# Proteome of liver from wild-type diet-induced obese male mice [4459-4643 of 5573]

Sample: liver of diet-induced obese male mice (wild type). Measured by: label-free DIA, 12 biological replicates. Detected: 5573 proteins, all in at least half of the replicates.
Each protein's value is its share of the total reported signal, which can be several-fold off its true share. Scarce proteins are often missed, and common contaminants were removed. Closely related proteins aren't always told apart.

| rank | gene | protein name | abundance (ppm) | detected in |
| --- | --- | --- | --- | --- |
| 4459 | Dyrk1a | Isoform of Q61214, Dual-specificity kinase | 7.9 | 9/12 |
| 4460 | Inpp4a | Isoform of Q9EPW0, Phosphatidylinositol-3,4-bisphosphate 4-phosphatase | 7.9 | 10/12 |
| 4461 | Atad2b | Bromo domain-containing protein | 7.9 | 10/12 |
| 4462 | Slk | STE20-like serine/threonine-protein kinase | 7.9 | 11/12 |
| 4463 | Gltpd2 | Glycolipid transfer protein domain-containing protein 2 | 7.9 | 6/12 |
| 4464 | Wbp11 | WW domain-binding protein 11 | 7.9 | 11/12 |
| 4465 | Dtd1 | D-aminoacyl-tRNA deacylase 1 | 7.9 | 11/12 |
| 4466 | 2310061I04Rik | Isoform of B8JJ69, RIKEN cDNA 2310061I04 gene | 7.9 | 11/12 |
| 4467 | Pecam1 | Platelet endothelial cell adhesion molecule | 7.9 | 9/12 |
| 4468 | Tgfb1i1 | Transforming growth factor beta-1-induced transcript 1 protein | 7.9 | 8/12 |
| 4469 | Fkbp7 | Peptidyl-prolyl cis-trans isomerase FKBP7 | 7.9 | 11/12 |
| 4470 | Rbm42 | RNA-binding protein 42 | 7.8 | 8/12 |
| 4471 | Ip6k1 | Inositol hexakisphosphate kinase 1 | 7.8 | 9/12 |
| 4472 | Elp4 | Elongator complex protein 4 | 7.8 | 11/12 |
| 4473 | Camlg | Guided entry of tail-anchored proteins factor CAMLG | 7.8 | 8/12 |
| 4474 | Dus2 | tRNA-dihydrouridine(20) synthase [NAD(P)+]-like | 7.8 | 6/12 |
| 4475 | Igkv12-41 | Immunoglobulin kappa chain variable 12-41 | 7.8 | 7/12 |
| 4476 | Slc25a51 | Mitochondrial nicotinamide adenine dinucleotide transporter SLC25A51 | 7.8 | 9/12 |
| 4477 | Dbn1 | Drebrin | 7.8 | 7/12 |
| 4478 | Itga6 | Integrin alpha-6 | 7.8 | 7/12 |
| 4479 | Sipa1 | Signal-induced proliferation-associated protein 1 | 7.8 | 7/12 |
| 4480 | Cwf19l2 | CWF19-like protein 2 | 7.8 | 12/12 |
| 4481 | Magi3 | Membrane-associated guanylate kinase, WW and PDZ domain-containing protein 3 | 7.8 | 10/12 |
| 4482 | Znf385a | Zinc finger protein 385A | 7.8 | 9/12 |
| 4483 | Lrrc41 | Leucine-rich repeat-containing protein 41 | 7.8 | 7/12 |
| 4484 | Gm29609 | Gm29609 readthrough, WD_REPEATS_REGION domain-containing protein | 7.8 | 7/12 |
| 4485 | Smad4 | Mothers against decapentaplegic homolog 4 | 7.8 | 8/12 |
| 4486 | Dnajb14 | DnaJ homolog subfamily B member 14 | 7.8 | 6/12 |
| 4487 | Nob1 | RNA-binding protein NOB1 | 7.8 | 8/12 |
| 4488 | Dennd10 | DENN domain-containing protein 10 | 7.8 | 8/12 |
| 4489 | Nup153 | Nuclear pore complex protein Nup153 | 7.8 | 11/12 |
| 4490 | Dock10 | Dedicator of cytokinesis protein 10 | 7.8 | 9/12 |
| 4491 | Dst | Isoform of Q91ZU6, Dystonin | 7.7 | 12/12 |
| 4492 | Igfbp2 | Insulin-like growth factor-binding protein 2 | 7.7 | 11/12 |
| 4493 | Diaph2 | Protein diaphanous homolog 2 | 7.7 | 10/12 |
| 4494 | Cadm3 | Cell adhesion molecule 3 | 7.7 | 11/12 |
| 4495 | Carm1 | Histone-arginine methyltransferase CARM1 | 7.7 | 8/12 |
| 4496 | Nat9 | Alpha/beta-tubulin-N-acetyltransferase 9 | 7.7 | 8/12 |
| 4497 | Mical3 | [F-actin]-monooxygenase MICAL3 | 7.7 | 10/12 |
| 4498 | Txnrd3 | Thioredoxin reductase 3 | 7.7 | 9/12 |
| 4499 | Ramac | RNA guanine-N7 methyltransferase activating subunit | 7.7 | 7/12 |
| 4500 | Ankzf1 | tRNA endonuclease ANKZF1 | 7.7 | 9/12 |
| 4501 | Txlna | Alpha-taxilin | 7.7 | 11/12 |
| 4502 | Serpina6 | Corticosteroid-binding globulin | 7.7 | 10/12 |
| 4503 | Dmtn | Dematin | 7.7 | 8/12 |
| 4504 | Mios | GATOR2 complex protein MIOS | 7.7 | 8/12 |
| 4505 | Rmc1 | Regulator of MON1-CCZ1 complex | 7.7 | 8/12 |
| 4506 | Bag5 | BAG family molecular chaperone regulator 5 | 7.6 | 11/12 |
| 4507 | Ppie | Peptidyl-prolyl cis-trans isomerase E | 7.6 | 7/12 |
| 4508 | Nup88 | Nuclear pore complex protein Nup88 | 7.6 | 7/12 |
| 4509 | Prkaca | cAMP-dependent protein kinase catalytic subunit alpha | 7.6 | 8/12 |
| 4510 | Fmr1 | Fragile X messenger ribonucleoprotein 1 | 7.6 | 11/12 |
| 4511 | Chgb | Secretogranin-1 | 7.6 | 6/12 |
| 4512 | Mtmr1 | Phosphatidylinositol-3-phosphate phosphatase MTMR1 | 7.6 | 8/12 |
| 4513 | Vav2 | Guanine nucleotide exchange factor VAV2 | 7.6 | 6/12 |
| 4514 | Znf512 | Zinc finger protein 512 | 7.6 | 11/12 |
| 4515 | Rab4b | Ras-related protein Rab-4B | 7.6 | 7/12 |
| 4516 | Ggt1 | Glutathione hydrolase 1 proenzyme | 7.6 | 6/12 |
| 4517 | Notch1 | Neurogenic locus notch homolog protein 1 | 7.6 | 9/12 |
| 4518 | Csf1r | Macrophage colony-stimulating factor 1 receptor | 7.5 | 6/12 |
| 4519 | Kctd10 | BTB/POZ domain-containing adapter for CUL3-mediated RhoA degradation protein 3 | 7.5 | 8/12 |
| 4520 | Wwp1 | NEDD4-like E3 ubiquitin-protein ligase WWP1 | 7.5 | 9/12 |
| 4521 | Dmxl1 | DmX-like protein 1 | 7.5 | 8/12 |
| 4522 | Fbxo4 | F-box only protein 4 | 7.5 | 8/12 |
| 4523 | Rcn1 | Reticulocalbin-1 | 7.5 | 11/12 |
| 4524 | Mtmr14 | Phosphatidylinositol-3,5-bisphosphate 3-phosphatase MTMR14 | 7.5 | 9/12 |
| 4525 | Klf12 | Krueppel-like factor 12 | 7.5 | 6/12 |
| 4526 | Heca | Headcase domain-containing protein | 7.4 | 9/12 |
| 4527 | Ptbp2 | Polypyrimidine tract-binding protein 2 | 7.4 | 7/12 |
| 4528 | Ppil2 | RING-type E3 ubiquitin-protein ligase PPIL2 | 7.4 | 11/12 |
| 4529 | Ppp6r2 | Serine/threonine-protein phosphatase 6 regulatory subunit 2 | 7.4 | 9/12 |
| 4530 | Ttc7a | Tetratricopeptide repeat protein 7A | 7.4 | 9/12 |
| 4531 | Cops7a | COP9 signalosome complex subunit 7a | 7.4 | 11/12 |
| 4532 | Gcc2 | GRIP and coiled-coil domain-containing protein 2 | 7.4 | 12/12 |
| 4533 | Acbd6 | Acyl-CoA-binding domain-containing protein 6 | 7.4 | 9/12 |
| 4534 | Nfic | Nuclear factor 1 C-type | 7.4 | 11/12 |
| 4535 | Fut8 | Alpha-(1,6)-fucosyltransferase | 7.4 | 8/12 |
| 4536 | Fbxl15 | F-box/LRR-repeat protein 15 | 7.4 | 9/12 |
| 4537 | Eml1 | Echinoderm microtubule-associated protein-like 1 | 7.4 | 11/12 |
| 4538 | Kiaa0513 | Uncharacterized protein KIAA0513 | 7.4 | 7/12 |
| 4539 | Lrrc57 | Isoform of Q9D1G5, Leucine rich repeat containing 57 | 7.4 | 10/12 |
| 4540 | Elmod2 | ELMO domain-containing protein 2 | 7.4 | 8/12 |
| 4541 | Exoc8 | Exocyst complex component 8 | 7.4 | 11/12 |
| 4542 | Atg5 | Autophagy protein 5 | 7.4 | 12/12 |
| 4543 | Rras | Ras-related protein R-Ras | 7.3 | 8/12 |
| 4544 | Prcp | Lysosomal Pro-X carboxypeptidase | 7.3 | 8/12 |
| 4545 | Cops6 | COP9 signalosome complex subunit 6 | 7.3 | 8/12 |
| 4546 | Pld3 | 5'-3' exonuclease PLD3 | 7.3 | 7/12 |
| 4547 | Zhx3 | Zinc fingers and homeoboxes protein 3 | 7.3 | 12/12 |
| 4548 | Phlda1 | Pleckstrin homology-like domain family A member 1 | 7.3 | 8/12 |
| 4549 | Focad | Focadhesin | 7.3 | 6/12 |
| 4550 | Dis3l | DIS3-like exonuclease 1 | 7.3 | 9/12 |
| 4551 | Ctsf | Cathepsin F | 7.3 | 7/12 |
| 4552 | Rrp12 | RRP12-like protein | 7.3 | 9/12 |
| 4553 | H2-T23 | H-2 class I histocompatibility antigen, D-37 alpha chain | 7.3 | 12/12 |
| 4554 | Fgd6 | FYVE, RhoGEF and PH domain-containing protein 6 | 7.3 | 9/12 |
| 4555 | Wdr18 | WD repeat-containing protein 18 | 7.3 | 9/12 |
| 4556 | Tmed3 | Transmembrane emp24 domain-containing protein 3 | 7.2 | 10/12 |
| 4557 | Mterf2 | Transcription termination factor 2, mitochondrial | 7.2 | 7/12 |
| 4558 | Dock1 | Dedicator of cytokinesis protein 1 | 7.2 | 10/12 |
| 4559 | Mesd | LRP chaperone MESD | 7.2 | 9/12 |
| 4560 | Eif2ak2 | Interferon-induced, double-stranded RNA-activated protein kinase | 7.2 | 10/12 |
| 4561 | Fkbp9 | Peptidyl-prolyl cis-trans isomerase FKBP9 | 7.2 | 8/12 |
| 4562 | Obscn | Obscurin | 7.2 | 9/12 |
| 4563 | Fpgs | Folylpolyglutamate synthase, mitochondrial | 7.2 | 9/12 |
| 4564 | Pop4 | Ribonuclease P protein subunit p29 | 7.2 | 8/12 |
| 4565 | Braf | Serine/threonine-protein kinase B-raf | 7.2 | 10/12 |
| 4566 | Ubr3 | E3 ubiquitin-protein ligase UBR3 | 7.2 | 10/12 |
| 4567 | Ctu2 | Cytoplasmic tRNA 2-thiolation protein 2 | 7.2 | 9/12 |
| 4568 | Jpt1 | Jupiter microtubule associated homolog 1 | 7.1 | 7/12 |
| 4569 | Pnpla6 | Patatin-like phospholipase domain-containing protein 6 | 7.1 | 8/12 |
| 4570 | Exosc1 | Exosome complex component CSL4 | 7.1 | 7/12 |
| 4571 | Nipbl | Nipped-B-like protein | 7.1 | 10/12 |
| 4572 | Cd300lg | CMRF35-like molecule 9 | 7.1 | 8/12 |
| 4573 | Atl1 | Atlastin-1 | 7.1 | 8/12 |
| 4574 | Ddx56 | Probable ATP-dependent RNA helicase DDX56 | 7.1 | 9/12 |
| 4575 | Map4k5 | Mitogen-activated protein kinase kinase kinase kinase 5 | 7.1 | 8/12 |
| 4576 | Eef2k | Eukaryotic elongation factor 2 kinase | 7.1 | 7/12 |
| 4577 | Parvb | Beta-parvin | 7.1 | 6/12 |
| 4578 | Dnaaf5 | Dynein axonemal assembly factor 5 | 7.1 | 8/12 |
| 4579 | Sipa1l1 | Signal-induced proliferation-associated 1-like protein 1 | 7.1 | 12/12 |
| 4580 | Minpp1 | Multiple inositol polyphosphate phosphatase 1 | 7.1 | 10/12 |
| 4581 | Gabpb2 | GA-binding protein subunit beta-2 | 7.1 | 10/12 |
| 4582 | Srsf10 | Serine/arginine-rich splicing factor 10 | 7.1 | 6/12 |
| 4583 | Svil | Supervillin | 7.1 | 12/12 |
| 4584 | Nhsl1 | NHS-like protein 1 | 7 | 6/12 |
| 4585 | Gpsm2 | G-protein-signaling modulator 2 | 7 | 9/12 |
| 4586 | Riox1 | Ribosomal oxygenase 1 | 7 | 9/12 |
| 4587 | Ano10 | Anoctamin-10 | 7 | 7/12 |
| 4588 | Gla | Alpha-galactosidase A | 7 | 10/12 |
| 4589 | Gsk3b | Isoform of Q9WV60, Glycogen synthase kinase-3 beta | 7 | 11/12 |
| 4590 | Stambp | STAM-binding protein | 7 | 6/12 |
| 4591 | Ferry3 | FERRY endosomal RAB5 effector complex subunit 3 | 7 | 6/12 |
| 4592 | Clec4g | C-type lectin domain family 4 member G | 7 | 6/12 |
| 4593 | Carnmt1 | Carnosine N-methyltransferase | 7 | 12/12 |
| 4594 | Gpkow | G-patch domain and KOW motifs-containing protein | 6.9 | 9/12 |
| 4595 | Synrg | Synergin gamma | 6.9 | 11/12 |
| 4596 | Bltp1 | Bridge-like lipid transfer protein family member 1 | 6.9 | 9/12 |
| 4597 | Top3b | DNA topoisomerase 3-beta-1 | 6.9 | 9/12 |
| 4598 | Zfp638 | Isoform of Q61464, Zinc finger protein 638 | 6.9 | 8/12 |
| 4599 | Bud31 | Protein BUD31 homolog | 6.9 | 8/12 |
| 4600 | Rwdd4 | RWD domain-containing protein 4 | 6.9 | 11/12 |
| 4601 | Son | Protein SON | 6.9 | 10/12 |
| 4602 | Klhl22 | Kelch-like protein 22 | 6.9 | 9/12 |
| 4603 | Slc33a1 | Acetyl-coenzyme A transporter 1 | 6.9 | 10/12 |
| 4604 | Rtf1 | RNA polymerase-associated protein RTF1 homolog | 6.9 | 11/12 |
| 4605 | Bltp3b | Bridge-like lipid transfer protein family member 3B | 6.9 | 11/12 |
| 4606 | Adcy9 | Adenylate cyclase type 9 | 6.9 | 12/12 |
| 4607 | Vps37a | Vacuolar protein sorting-associated protein 37A | 6.9 | 11/12 |
| 4608 | Rabepk | Rab9 effector protein with kelch motifs | 6.9 | 8/12 |
| 4609 | Gnpat | Dihydroxyacetone phosphate acyltransferase | 6.9 | 7/12 |
| 4610 | Sncg | Gamma-synuclein | 6.9 | 6/12 |
| 4611 | Map4k4 | Mitogen-activated protein kinase kinase kinase kinase 4 | 6.9 | 10/12 |
| 4612 | Dmxl2 | DmX-like protein 2 | 6.8 | 8/12 |
| 4613 | Mybpc2 | Myosin-binding protein C, fast-type | 6.8 | 8/12 |
| 4614 | Rbfa | Putative ribosome-binding factor A, mitochondrial | 6.8 | 6/12 |
| 4615 | Tnik | Isoform of P83510, Tnik protein | 6.8 | 7/12 |
| 4616 | Zmym4 | Zinc finger MYM-type protein 4 | 6.8 | 7/12 |
| 4617 | Agps | Alkyldihydroxyacetonephosphate synthase, peroxisomal | 6.8 | 11/12 |
| 4618 | Zfp36l2 | mRNA decay activator protein ZFP36L2 | 6.8 | 9/12 |
| 4619 | Mical1 | [F-actin]-monooxygenase MICAL1 | 6.8 | 7/12 |
| 4620 | Nos1ap | Carboxyl-terminal PDZ ligand of neuronal nitric oxide synthase protein | 6.8 | 8/12 |
| 4621 | Dlg4 | Disks large homolog 4 | 6.8 | 8/12 |
| 4622 | Atg10 | Ubiquitin-like-conjugating enzyme ATG10 | 6.8 | 10/12 |
| 4623 | Bax | Apoptosis regulator BAX | 6.8 | 6/12 |
| 4624 | Tp53bp2 | Apoptosis-stimulating of p53 protein 2 | 6.8 | 9/12 |
| 4625 | Samd9l | Sterile alpha motif domain-containing protein 9-like | 6.8 | 10/12 |
| 4626 | Exosc3 | Exosome complex component RRP40 | 6.8 | 9/12 |
| 4627 | Lama5 | Laminin subunit alpha-5 | 6.8 | 10/12 |
| 4628 | Exoc6 | Isoform of Q8R313, Exocyst complex component | 6.8 | 11/12 |
| 4629 | Reps2 | RalBP1-associated Eps domain-containing protein 2 | 6.8 | 9/12 |
| 4630 | Traf6 | TNF receptor-associated factor 6 | 6.7 | 7/12 |
| 4631 | Ncdn | Neurochondrin | 6.7 | 6/12 |
| 4632 | Glmn | Glomulin | 6.7 | 9/12 |
| 4633 | Taok1 | Serine/threonine-protein kinase TAO1 | 6.7 | 9/12 |
| 4634 | Ddx47 | Probable ATP-dependent RNA helicase DDX47 | 6.7 | 8/12 |
| 4635 | Carmil1 | F-actin-uncapping protein LRRC16A | 6.7 | 9/12 |
| 4636 | Arhgap6 | Rho GTPase-activating protein 6 | 6.7 | 10/12 |
| 4637 | Ccm2 | Cerebral cavernous malformations protein 2 homolog | 6.7 | 9/12 |
| 4638 | MGI:3039614 | UPF0729 protein C18orf32 homolog | 6.7 | 7/12 |
| 4639 | Atg2a | Autophagy-related protein 2 homolog A | 6.6 | 8/12 |
| 4640 | Hspa12b | Heat shock 70 kDa protein 12B | 6.6 | 7/12 |
| 4641 | Prkab1 | 5'-AMP-activated protein kinase subunit beta-1 | 6.6 | 8/12 |
| 4642 | Rnf11 | RING finger protein 11 | 6.6 | 9/12 |
| 4643 | Cnpy4 | Protein canopy homolog 4 | 6.6 | 9/12 |